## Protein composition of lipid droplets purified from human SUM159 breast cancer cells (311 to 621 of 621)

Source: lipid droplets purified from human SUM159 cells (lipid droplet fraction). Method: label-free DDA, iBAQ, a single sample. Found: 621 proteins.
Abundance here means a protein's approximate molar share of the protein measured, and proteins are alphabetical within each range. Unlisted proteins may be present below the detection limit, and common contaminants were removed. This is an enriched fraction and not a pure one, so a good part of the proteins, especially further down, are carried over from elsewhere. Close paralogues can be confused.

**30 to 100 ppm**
  Angio-associated migratory cell protein (AAMP)	annotated in: cell membrane and cytoplasm
  Acetyl-CoA carboxylase 1 (ACACA)	annotated in: cytoplasm and cytosol
  Disintegrin and metalloproteinase domain-containing protein 12 (ADAM12)	annotated in: cell membrane and secreted
  Alkyldihydroxyacetonephosphate synthase, peroxisomal (AGPS)	annotated in: peroxisome
  Type-1 angiotensin II receptor-associated protein (AGTRAP)	annotated in: endoplasmic reticulum and Golgi
  A-kinase anchor protein 13 (AKAP13)	annotated in: cytoplasm and cytosol
  Chitobiosyldiphosphodolichol beta-mannosyltransferase (ALG1)	annotated in: endoplasmic reticulum
  Ankyrin repeat and LEM domain-containing protein 2 (ANKLE2)	annotated in: endoplasmic reticulum
  Gamma-secretase subunit APH-1A (APH1A)	annotated in: endoplasmic reticulum and Golgi
  MICOS complex subunit MIC27 (APOOL)	annotated in: mitochondrion
  Aspartyl/asparaginyl beta-hydroxylase (ASPH)	annotated in: endoplasmic reticulum and sarcoplasmic reticulum membrane
  Autophagy-related protein 2 homolog A (ATG2A)	annotated in: preautophagosomal structure membrane and lipid droplet
  Endoplasmic reticulum transmembrane helix translocase (ATP13A1)	annotated in: endoplasmic reticulum
  Large proline-rich protein BAG6 (BAG6)	annotated in: cytoplasm and cytosol
  B-cell receptor-associated protein 29 (BCAP29)	annotated in: endoplasmic reticulum
  Bridging integrator 2 (BIN2)	annotated in: cytoplasm and cell projection
  Bone marrow stromal antigen 2 (BST2)	annotated in: Golgi and cell membrane
  Caspase recruitment domain-containing protein 10 (CARD10)	annotated in: cytoplasm
  CD109 antigen (CD109)	annotated in: cell membrane
  Cell division cycle-associated protein 2 (CDCA2)	annotated in: nucleus
  Serine/threonine-protein kinase Chk2 (CHEK2)	annotated in: nucleus and pml body
  Putative lipid scramblase CLPTM1 (CLPTM1)	annotated in: membrane
  Conserved oligomeric Golgi complex subunit 8 (COG8)	annotated in: Golgi
  Collagen alpha-3(VI) chain (COL6A3)	annotated in: secreted and extracellular space
  Coronin-2A (CORO2A)
  Lanosterol 14-alpha demethylase (CYP51A1)	annotated in: endoplasmic reticulum and microsome membrane
  Dermokine (DMKN)
  DnaJ homolog subfamily B member 12 (DNAJB12)	annotated in: endoplasmic reticulum and nucleus
  Eukaryotic elongation factor 2 kinase (EEF2K)
  ER membrane protein complex subunit 1 (EMC1)	annotated in: endoplasmic reticulum
  ER membrane protein complex subunit 2 (EMC2)	annotated in: endoplasmic reticulum
  ER membrane protein complex subunit 8 (EMC8)	annotated in: endoplasmic reticulum
  EGF domain-specific O-linked N-acetylglucosamine transferase (EOGT)	annotated in: endoplasmic reticulum
  Endoplasmic reticulum-Golgi intermediate compartment protein 3 (ERGIC3)	annotated in: endoplasmic reticulum and Golgi
  3'-5' exoribonuclease 1 (ERI1)	annotated in: cytoplasm and nucleus
  Extended synaptotagmin-2 (ESYT2)	annotated in: cell membrane and endoplasmic reticulum
  F-box/LRR-repeat protein 20 (FBXL20)	annotated in: cytoplasm
  Acyl-coenzyme A diphosphatase FITM2 (FITM2)	annotated in: endoplasmic reticulum
  Peptidyl-prolyl cis-trans isomerase FKBP11 (FKBP11)	annotated in: membrane
  Peptidyl-prolyl cis-trans isomerase FKBP8 (FKBP8)	annotated in: mitochondrion
  Fragile X messenger ribonucleoprotein 1 (FMR1)	annotated in: cytoplasm and cytoplasmic ribonucleoprotein granule
  tRNA (cytidine(32)/guanosine(34)-2'-O)-methyltransferase (FTSJ1)	annotated in: cytoplasm and nucleus
  FUN14 domain-containing protein 2 (FUNDC2)	annotated in: mitochondrion and nucleus
  Gamma-aminobutyric acid receptor-associated protein-like 2 (GABARAPL2)	annotated in: cytoplasmic vesicle and autophagosome
  Cyclin-G-associated kinase (GAK)	annotated in: cytoplasm and perinuclear region
  Geranylgeranyl pyrophosphate synthase (GGPS1)	annotated in: cytoplasm and perinuclear region
  Growth hormone-inducible transmembrane protein (GHITM)	annotated in: mitochondrion
  Glypican-1 (GPC1)	annotated in: cell membrane and endosome
  Histone H1.4 (H1-4)	annotated in: nucleus and chromosome
  Very-long-chain (3R)-3-hydroxyacyl-CoA dehydratase 2 (HACD2)	annotated in: endoplasmic reticulum
  HCLS1-associated protein X-1 (HAX1)	annotated in: mitochondrion and endoplasmic reticulum
  HEAT repeat-containing protein 1 (HEATR1)	annotated in: nucleus and nucleolus
  HLA class II histocompatibility antigen, DR alpha chain (HLA-DRA)	annotated in: cell membrane and endoplasmic reticulum
  Protein-S-isoprenylcysteine O-methyltransferase (ICMT)	annotated in: endoplasmic reticulum
  2-hydroxyacyl-CoA lyase 2 (ILVBL)	annotated in: endoplasmic reticulum
  Integrator complex subunit 2 (INTS2)	annotated in: nucleus and cytoplasm
  Importin-11 (IPO11)	annotated in: cytoplasm and nucleus
  Integrin alpha-3 (ITGA3)	annotated in: cell membrane and cell projection
  3-ketodihydrosphingosine reductase (KDSR)	annotated in: endoplasmic reticulum
  Kinesin-like protein KIF2A (KIF2A)	annotated in: cytoplasm and cytoskeleton
  Galectin-3-binding protein (LGALS3BP)	annotated in: secreted and extracellular space
  Mitotic spindle assembly checkpoint protein MAD2A (MAD2L1)	annotated in: nucleus and chromosome
  Dolichyl-diphosphooligosaccharide--protein glycosyltransferase subunit MAGT1 (MAGT1)	annotated in: cell membrane and endoplasmic reticulum
  Serine/threonine-protein kinase MARK2 (MARK2)	annotated in: cell membrane and cytoplasm
  [F-actin]-monooxygenase MICAL2 (MICAL2)	annotated in: nucleus and cytoplasm
  MLX-interacting protein (MLXIP)	annotated in: cytoplasm and nucleus
  Protein MMS22-like (MMS22L)	annotated in: nucleus and chromosome
  Mannosyl-oligosaccharide glucosidase (MOGS)	annotated in: endoplasmic reticulum
  Mitochondrial fission process protein 1 (MTFP1)	annotated in: mitochondrion
  Serine/threonine-protein kinase mTOR (MTOR)	annotated in: lysosome and endoplasmic reticulum
  NBAS subunit of NRZ tethering complex (NBAS)	annotated in: cytoplasm and endoplasmic reticulum
  Neutral cholesterol ester hydrolase 1 (NCEH1)	annotated in: cell membrane and microsome
  NADH dehydrogenase [ubiquinone] iron-sulfur protein 4, mitochondrial (NDUFS4)	annotated in: mitochondrion
  Nuclear pore complex protein Nup155 (NUP155)	annotated in: nucleus and nuclear pore complex
  Peroxisomal membrane protein 11A (PEX11A)	annotated in: peroxisome
  Peroxisomal membrane protein PEX13 (PEX13)	annotated in: peroxisome
  Phosphatidylinositol transfer protein alpha isoform (PITPNA)	annotated in: cytoplasm and nucleus
  Protein PML (PML)	annotated in: nucleus and nucleoplasm
  DNA-directed RNA polymerase III subunit RPC2 (POLR3B)	annotated in: nucleus and cytoplasm
  Guanine nucleotide-exchange factor SEC12 (PREB)	annotated in: endoplasmic reticulum and nucleus
  Glutaminyl-peptide cyclotransferase-like protein (QPCTL)	annotated in: Golgi
  Ras-related protein Rab-12 (RAB12)	annotated in: recycling endosome membrane and lysosome
  Ras-related protein Rab-22A (RAB22A)	annotated in: endosome membrane and cell membrane
  Ras-related protein Rab-3A (RAB3A)	annotated in: cytoplasm and cytosol
  Ras-related protein Rab-4B (RAB4B)	annotated in: cell membrane and early endosome membrane
  Rab-like protein 3 (RABL3)
  Ran-binding protein 9 (RANBP9)	annotated in: cytoplasm and nucleus
  Receptor expression-enhancing protein 4 (REEP4)	annotated in: endoplasmic reticulum
  Man(5)GlcNAc(2)-PP-dolichol translocation protein RFT1 (RFT1)	annotated in: endoplasmic reticulum
  Telomere-associated protein RIF1 (RIF1)	annotated in: nucleus and chromosome
  RAD50-interacting protein 1 (RINT1)	annotated in: cytoplasm and endoplasmic reticulum
  E3 ubiquitin ligase RNF121 (RNF121)	annotated in: endoplasmic reticulum
  Protein XRP2 (RP2)	annotated in: cell membrane and cell projection
  Large ribosomal subunit protein eL42 (RPL36A)	annotated in: cytoplasm
  Reticulon-3 (RTN3)	annotated in: endoplasmic reticulum and Golgi
  Small COPII coat GTPase SAR1B (SAR1B)	annotated in: endoplasmic reticulum and Golgi
  Sec1 family domain-containing protein 2 (SCFD2)
  Translocation protein SEC62 (SEC62)	annotated in: endoplasmic reticulum
  Translocation protein SEC63 homolog (SEC63)	annotated in: endoplasmic reticulum
  Sphingosine-1-phosphate phosphatase 1 (SGPP1)	annotated in: endoplasmic reticulum and cell membrane
  Long-chain fatty acid transport protein 4 (SLC27A4)	annotated in: endoplasmic reticulum
  Zinc transporter SLC39A7 (SLC39A7)	annotated in: endoplasmic reticulum and Golgi
  Small integral membrane protein 12 (SMIM12)	annotated in: membrane
  StAR-related lipid transfer protein 7, mitochondrial (STARD7)	annotated in: mitochondrion
  Serine/threonine-protein kinase 4 (STK4)	annotated in: cytoplasm and nucleus
  Syntaxin-5 (STX5)	annotated in: endoplasmic reticulum and Golgi
  SURP and G-patch domain-containing protein 2 (SUGP2)	annotated in: nucleus
  Pre-mRNA-splicing factor SYF2 (SYF2)	annotated in: nucleus
  Thrombospondin-1 (THBS1)	annotated in: secreted and cell surface
  Toll-like receptor 2 (TLR2)	annotated in: membrane and cytoplasmic vesicle
  Transmembrane 9 superfamily member 2 (TM9SF2)	annotated in: endosome membrane and Golgi
  Transmembrane emp24 domain-containing protein 3 (TMED3)	annotated in: endoplasmic reticulum and Golgi
  Transmembrane protein 214 (TMEM214)	annotated in: endoplasmic reticulum
  Thioredoxin-related transmembrane protein 2 (TMX2)	annotated in: endoplasmic reticulum and mitochondrion
  Torsin-1A-interacting protein 2 (TOR1AIP2)	annotated in: endoplasmic reticulum and nucleus
  TraB domain-containing protein (TRABD)
  Translocating chain-associated membrane protein 1 (TRAM1)	annotated in: endoplasmic reticulum
  Ubiquitin-like modifier-activating enzyme 5 (UBA5)	annotated in: cytoplasm and nucleus
  E3 UFM1-protein ligase 1 (UFL1)	annotated in: endoplasmic reticulum and cytoplasm
  Vesicle transport protein USE1 (USE1)	annotated in: endoplasmic reticulum
  Ubiquitin carboxyl-terminal hydrolase 22 (USP22)	annotated in: nucleus and cytoplasm
  Ubiquitin carboxyl-terminal hydrolase 33 (USP33)	annotated in: cytoplasm and perinuclear region
  UDP-glucuronic acid decarboxylase 1 (UXS1)	annotated in: Golgi
  Guanine nucleotide exchange factor VAV3 (VAV3)
  Vacuolar protein sorting-associated protein 26B (VPS26B)	annotated in: cytoplasm and membrane
  WD repeat domain phosphoinositide-interacting protein 4 (WDR45)	annotated in: preautophagosomal structure and cytoplasm
  Protein YIF1A (YIF1A)	annotated in: endoplasmic reticulum and Golgi
  Protein YIF1B (YIF1B)	annotated in: endoplasmic reticulum and Golgi
  Zinc finger HIT domain-containing protein 2 (ZNHIT2)

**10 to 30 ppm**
  Long-chain-fatty-acid--CoA ligase 5 (ACSL5)	annotated in: mitochondrion and endoplasmic reticulum
  Adenylate cyclase type 9 (ADCY9)	annotated in: cell membrane
  Ferroptosis suppressor protein 1 (AIFM2)	annotated in: lipid droplet and cell membrane
  A-kinase anchor protein 1, mitochondrial (AKAP1)	annotated in: mitochondrion
  Retinal dehydrogenase 2 (ALDH1A2)	annotated in: cytoplasm
  E3 ubiquitin-protein ligase AMFR (AMFR)	annotated in: endoplasmic reticulum
  Rabankyrin-5 (ANKFY1)	annotated in: cytoplasm and endosome membrane
  Anoctamin-10 (ANO10)	annotated in: cell membrane
  Rho guanine nucleotide exchange factor 18 (ARHGEF18)	annotated in: cytoplasm and cytoskeleton
  Arf-GAP with SH3 domain, ANK repeat and PH domain-containing protein 3 (ASAP3)	annotated in: cytoplasm
  Activating signal cointegrator 1 complex subunit 1 (ASCC1)	annotated in: nucleus
  Aurora kinase B (AURKB)	annotated in: nucleus and chromosome
  BolA-like protein 1 (BOLA1)	annotated in: mitochondrion
  Seipin (BSCL2)	annotated in: endoplasmic reticulum and lipid droplet
  Calcium-binding and coiled-coil domain-containing protein 1 (CALCOCO1)	annotated in: cytoplasm and nucleus
  Complement decay-accelerating factor (CD55)	annotated in: cell membrane and secreted
  Chromodomain-helicase-DNA-binding protein 2 (CHD2)	annotated in: nucleus
  Chloride channel CLIC-like protein 1 (CLCC1)	annotated in: endoplasmic reticulum
  Carbamoyl-phosphate synthase [ammonia], mitochondrial (CPS1)	annotated in: mitochondrion and nucleus
  Crooked neck-like protein 1 (CRNKL1)	annotated in: nucleus
  Rootletin (CROCC)	annotated in: cytoplasm and cytoskeleton
  Di-N-acetylchitobiase (CTBS)	annotated in: lysosome
  DnaJ homolog subfamily B member 6 (DNAJB6)	annotated in: cytoplasm and perinuclear region
  Protein ecdysoneless homolog (ECD)	annotated in: cytoplasm and nucleus
  eIF-2-alpha kinase GCN2 (EIF2AK4)	annotated in: cytoplasm
  Exocyst complex component 3 (EXOC3)	annotated in: cytoplasm and perinuclear region
  Tissue factor (F3)	annotated in: membrane and secreted
  Peptidyl-prolyl cis-trans isomerase FKBP9 (FKBP9)	annotated in: endoplasmic reticulum
  Glucose-6-phosphatase 3 (G6PC3)	annotated in: endoplasmic reticulum
  Glycerol kinase 5 (GK5)	annotated in: cytoplasm
  Guanine nucleotide-binding protein subunit beta-like protein 1 (GNB1L)	annotated in: cytoplasm and nucleus
  Golgin subfamily A member 3 (GOLGA3)	annotated in: cytoplasm and Golgi
  Golgin subfamily A member 5 (GOLGA5)	annotated in: Golgi
  Golgi SNAP receptor complex member 2 (GOSR2)
  HEAT repeat-containing protein 5B (HEATR5B)	annotated in: cytoplasm and perinuclear region
  3 beta-hydroxysteroid dehydrogenase type 7 (HSD3B7)	annotated in: endoplasmic reticulum
  Ras GTPase-activating-like protein IQGAP3 (IQGAP3)
  Lysine-specific demethylase 2A (KDM2A)	annotated in: nucleus and nucleoplasm
  Kinesin-like protein KIF11 (KIF11)	annotated in: cytoplasm and cytoskeleton
  Laminin subunit beta-1 (LAMB1)	annotated in: secreted and extracellular space
  Lipase maturation factor 2 (LMF2)	annotated in: endoplasmic reticulum
  Endoplasmic reticulum junction formation protein lunapark (LNPK)	annotated in: endoplasmic reticulum
  Lysosomal-trafficking regulator (LYST)	annotated in: cytoplasm
  MyoD family inhibitor domain-containing protein (MDFIC)	annotated in: nucleus and nucleolus
  Transport and Golgi organization protein 1 homolog (MIA3)	annotated in: endoplasmic reticulum
  Neuron navigator 1 (NAV1)	annotated in: cytoplasm and cytoskeleton
  Nuclear receptor coactivator 5 (NCOA5)	annotated in: nucleus
  Nuclear distribution protein nudE homolog 1 (NDE1)	annotated in: cytoplasm and cytoskeleton
  Negative elongation factor B (NELFB)	annotated in: nucleus
  Merlin (NF2)	annotated in: cell projection and filopodium membrane
  NLR family member X1 (NLRX1)	annotated in: mitochondrion
  8-oxo-dGDP phosphatase NUDT18 (NUDT18)
  Oxysterol-binding protein-related protein 5 (OSBPL5)	annotated in: endoplasmic reticulum
  Protein PALS2 (PALS2)	annotated in: membrane
  Programmed cell death protein 2 (PDCD2)	annotated in: nucleus
  Pyruvate dehydrogenase protein X component, mitochondrial (PDHX)	annotated in: mitochondrion
  Peroxisomal membrane protein PEX16 (PEX16)	annotated in: peroxisome
  CDP-diacylglycerol--glycerol-3-phosphate 3-phosphatidyltransferase, mitochondrial (PGS1)	annotated in: mitochondrion
  GPI-anchor transamidase component PIGS (PIGS)	annotated in: endoplasmic reticulum
  Plakophilin-1 (PKP1)	annotated in: cell junction and desmosome
  Procollagen-lysine,2-oxoglutarate 5-dioxygenase 2 (PLOD2)	annotated in: rough endoplasmic reticulum membrane
  Major prion protein (PRNP)	annotated in: cell membrane and Golgi
  Pseudouridylate synthase 7 homolog (PUS7)	annotated in: nucleus
  Ras-related protein Rab-24 (RAB24)	annotated in: cytoplasm and cytosol
  Ras-related protein Rab-2B (RAB2B)	annotated in: cell membrane and endoplasmic reticulum
  Ras-related protein Rab-30 (RAB30)	annotated in: membrane and Golgi
  RAF proto-oncogene serine/threonine-protein kinase (RAF1)	annotated in: cytoplasm and cell membrane
  E3 ubiquitin-protein ligase RNF26 (RNF26)	annotated in: endoplasmic reticulum
  E3 ubiquitin-protein ligase BRE1B (RNF40)	annotated in: nucleus
  Scavenger receptor class B member 1 (SCARB1)	annotated in: cell membrane and membrane
  Selenoprotein S (SELENOS)	annotated in: endoplasmic reticulum and cytoplasm
  Selenide, water dikinase 2 (SEPHS2)
  Signal-induced proliferation-associated protein 1 (SIPA1)	annotated in: nucleus and cytoplasm
  SLAIN motif-containing protein 1 (SLAIN1)	annotated in: cytoplasm and cytoskeleton
  Solute carrier family 12 member 9 (SLC12A9)	annotated in: cell membrane and lysosome
  Mitochondrial ornithine transporter 1 (SLC25A15)	annotated in: mitochondrion
  Sodium-coupled neutral amino acid symporter 1 (SLC38A1)	annotated in: cell membrane
  Zinc transporter ZIP10 (SLC39A10)	annotated in: cell membrane and apical cell membrane
  Synaptosomal-associated protein 29 (SNAP29)	annotated in: cytoplasm and Golgi
  Protein Spindly (SPDL1)	annotated in: cytoplasm and cytoskeleton
  Sprouty-related, EVH1 domain-containing protein 2 (SPRED2)	annotated in: cell membrane and cytoplasmic vesicle
  Starch-binding domain-containing protein 1 (STBD1)	annotated in: preautophagosomal structure membrane and endoplasmic reticulum
  Syntaxin-10 (STX10)	annotated in: Golgi
  Syntaxin-17 (STX17)	annotated in: endoplasmic reticulum and smooth endoplasmic reticulum membrane
  Syntaxin-binding protein 1 (STXBP1)	annotated in: cytoplasm and cytosol
  Transcription elongation factor SPT6 (SUPT6H)	annotated in: nucleus
  Surfeit locus protein 6 (SURF6)	annotated in: nucleus and nucleoplasm
  Protein TASOR 2 (TASOR2)
  TBC1 domain family member 15 (TBC1D15)	annotated in: cytoplasm
  Transcription factor E3 (TFE3)	annotated in: cytoplasm and cytosol
  Mitochondrial import inner membrane translocase subunit Tim21 (TIMM21)	annotated in: mitochondrion
  TLC domain-containing protein 1 (TLCD1)	annotated in: cell membrane
  Protein O-mannosyl-transferase TMTC3 (TMTC3)	annotated in: membrane and endoplasmic reticulum
  Transmembrane and ubiquitin-like domain-containing protein 2 (TMUB2)	annotated in: membrane
  Tenascin (TNC)	annotated in: secreted and extracellular space
  DNA topoisomerase 2-binding protein 1 (TOPBP1)	annotated in: nucleus and chromosome
  Quinone oxidoreductase PIG3 (TP53I3)
  Tetratricopeptide repeat protein 7A (TTC7A)	annotated in: cytoplasm and cell membrane
  Terminal uridylyltransferase 7 (TUT7)	annotated in: cytoplasm
  E3 ubiquitin-protein ligase UBR1 (UBR1)	annotated in: cytoplasm and cytosol
  Ubiquitin-conjugating enzyme E2 variant 3 (UEVLD)
  Guanine nucleotide exchange factor VAV2 (VAV2)
  E3 ubiquitin-protein ligase XIAP (XIAP)	annotated in: cytoplasm and nucleus
  Exportin-4 (XPO4)	annotated in: cytoplasm and nucleus
  Zinc finger CCCH domain-containing protein 18 (ZC3H18)	annotated in: nucleus

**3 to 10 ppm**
  Aftiphilin (AFTPH)	annotated in: cytoplasm and perinuclear region
  Proline-rich AKT1 substrate 1 (AKT1S1)	annotated in: cytoplasm and cytosol
  Apolipoprotein L1 (APOL1)	annotated in: secreted
  Autophagy-related protein 2 homolog B (ATG2B)	annotated in: preautophagosomal structure membrane and lipid droplet
  Bridge-like lipid transfer protein family member 3B (BLTP3B)	annotated in: cytoplasm and cytosol
  Coiled-coil domain-containing protein 9B (CCDC9B)
  Cyclin-A2 (CCNA2)	annotated in: nucleus and cytoplasm
  Citron Rho-interacting kinase (CIT)	annotated in: cytoplasm
  Dual specificity protein kinase CLK3 (CLK3)	annotated in: nucleus and cytoplasm
  Conserved oligomeric Golgi complex subunit 5 (COG5)	annotated in: cytoplasm and cytosol
  Conserved oligomeric Golgi complex subunit 7 (COG7)	annotated in: Golgi
  Peroxisomal 2,4-dienoyl-CoA reductase [(3E)-enoyl-CoA-producing] (DECR2)	annotated in: peroxisome
  Dynamin-binding protein (DNMBP)	annotated in: cytoplasm and Golgi
  Dedicator of cytokinesis protein 7 (DOCK7)	annotated in: cell projection and axon
  Denticleless protein homolog (DTL)	annotated in: nucleus and cytoplasm
  Epsin-2 (EPN2)	annotated in: cytoplasm and cytoplasmic vesicle
  ERC protein 2 (ERC2)	annotated in: cytoplasm and synapse
  Protein NOXP20 (FAM114A1)	annotated in: cytoplasm
  NADPH:adrenodoxin oxidoreductase, mitochondrial (FDXR)	annotated in: mitochondrion
  Gem-associated protein 8 (GEMIN8)	annotated in: nucleus and gem
  GPI-anchor transamidase component GPAA1 (GPAA1)	annotated in: endoplasmic reticulum
  HAUS augmin-like complex subunit 1 (HAUS1)	annotated in: cytoplasm and cytoskeleton
  E3 ubiquitin-protein ligase HERC2 (HERC2)	annotated in: cytoplasm and cytoskeleton
  3-hydroxy-3-methylglutaryl-coenzyme A reductase (HMGCR)	annotated in: endoplasmic reticulum and peroxisome
  Protein IMPACT (IMPACT)	annotated in: cytoplasm
  Inner centromere protein (INCENP)	annotated in: nucleus and chromosome
  Integrator complex subunit 13 (INTS13)	annotated in: nucleus and cytoplasm
  Integrin beta-4 (ITGB4)	annotated in: cell membrane and cell junction
  Inositol 1,4,5-trisphosphate-gated calcium channel ITPR3 (ITPR3)	annotated in: endoplasmic reticulum and cytoplasmic vesicle
  Kinesin-like protein KIF16B (KIF16B)	annotated in: cytoplasm and cytoskeleton
  Ribosome assembly protein METTL17, mitochondrial (METTL17)	annotated in: mitochondrion
  [F-actin]-monooxygenase MICAL3 (MICAL3)	annotated in: cytoplasm and cell cortex
  Motile sperm domain-containing protein 2 (MOSPD2)	annotated in: endoplasmic reticulum
  Mitochondrial nucleoid-associated protein 1 (MTNAP1)	annotated in: mitochondrion
  Myc proto-oncogene protein (MYC)	annotated in: nucleus and nucleoplasm
  Nucleoporin NDC1 (NDC1)	annotated in: nucleus and nuclear pore complex
  Nucleolus and neural progenitor protein (NEPRO)	annotated in: nucleus and nucleolus
  Nuclear valosin-containing protein-like (NVL)	annotated in: nucleus and nucleoplasm
  PMS1 protein homolog 1 (PMS1)	annotated in: nucleus
  DNA-directed RNA polymerase III subunit RPC4 (POLR3D)	annotated in: nucleus
  Serine/threonine-protein phosphatase 4 regulatory subunit 1 (PPP4R1)
  cAMP-dependent protein kinase type I-beta regulatory subunit (PRKAR1B)	annotated in: cell membrane
  Protein kinase C iota type (PRKCI)	annotated in: cytoplasm and membrane
  Proteasome activator complex subunit 4 (PSME4)	annotated in: cytoplasm and cytosol
  Inactive tyrosine-protein kinase 7 (PTK7)	annotated in: membrane and cell junction
  RNA polymerase II-associated protein 1 (RPAP1)	annotated in: nucleus
  Suppressor APC domain-containing protein 2 (SAPCD2)	annotated in: cytoplasm and nucleus
  Natural resistance-associated macrophage protein 2 (SLC11A2)	annotated in: early endosome membrane and apical cell membrane
  Acetyl-coenzyme A transporter 1 (SLC33A1)	annotated in: endoplasmic reticulum
  Sperm-associated antigen 5 (SPAG5)	annotated in: cytoplasm and cytoskeleton
  Serine palmitoyltransferase 2 (SPTLC2)	annotated in: endoplasmic reticulum
  tRNA (32-2'-O)-methyltransferase regulator THADA (THADA)
  Transmembrane protein 245 (TMEM245)	annotated in: membrane
  Membralin (TMEM259)	annotated in: endoplasmic reticulum
  E3 ubiquitin-protein ligase TRIM56 (TRIM56)	annotated in: cytoplasm
  Triple functional domain protein (TRIO)	annotated in: cytoplasm and cell projection
  Thyroid receptor-interacting protein 11 (TRIP11)	annotated in: Golgi and cytoplasm
  Tetratricopeptide repeat protein 5 (TTC5)	annotated in: nucleus and cytoplasm
  Gamma-tubulin complex component 3 (TUBGCP3)	annotated in: cytoplasm and cytoskeleton
  Terminal uridylyltransferase 4 (TUT4)	annotated in: nucleus and cytoplasm
  Ubiquitin carboxyl-terminal hydrolase 20 (USP20)	annotated in: cytoplasm and endoplasmic reticulum
  Protein virilizer homolog (VIRMA)	annotated in: nucleus and nucleoplasm
  Intermembrane lipid transfer protein VPS13A (VPS13A)	annotated in: mitochondrion and endoplasmic reticulum
  Syndetin (VPS50)	annotated in: recycling endosome and membrane
  WD repeat-containing protein 44 (WDR44)	annotated in: cytoplasm and cytosol

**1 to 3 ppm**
  Alpha-1,2-mannosyltransferase ALG9 (ALG9)	annotated in: endoplasmic reticulum
  Serine/threonine-protein kinase ATR (ATR)	annotated in: nucleus and chromosome
  Uncharacterized protein C6orf47 (C6orf47)
  Dynein axonemal heavy chain 7 (DNAH7)	annotated in: cytoplasm and cytoskeleton
  Cytoplasmic dynein 2 heavy chain 1 (DYNC2H1)	annotated in: cytoplasm and cytoskeleton
  Filamin-C (FLNC)	annotated in: cytoplasm and membrane
  Interleukin-1 receptor-associated kinase 1 (IRAK1)	annotated in: cytoplasm and nucleus
  Retinoblastoma-like protein 1 (RBL1)	annotated in: nucleus
  TBC1 domain family member 2B (TBC1D2B)	annotated in: early endosome
  Trimethyllysine dioxygenase, mitochondrial (TMLHE)	annotated in: mitochondrion
  Intermembrane lipid transfer protein VPS13D (VPS13D)

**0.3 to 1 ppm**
  Centromere-associated protein E (CENPE)	annotated in: chromosome and centromere